== SCO7112 (ECF-family RNA polymerase sigma factor), Streptomyces coelicolor ==

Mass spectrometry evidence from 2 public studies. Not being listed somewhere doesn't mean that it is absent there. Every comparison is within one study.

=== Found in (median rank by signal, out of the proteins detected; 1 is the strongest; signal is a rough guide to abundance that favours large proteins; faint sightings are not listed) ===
• cultured cells | no. 1200 of 1900 (2 studies, 1100 to 1300)

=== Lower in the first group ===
• strain 2H1I vs wild type — Streptomyces coelicolor colonies grown on SFM agar — quantified only in Wild type (n=3)
• strain 8H1B vs wild type — Streptomyces coelicolor colonies grown on SFM agar — 5.6× (n=3)
• strain 9H1A vs wild type — Streptomyces coelicolor colonies grown on SFM agar — quantified only in Wild type (n=3)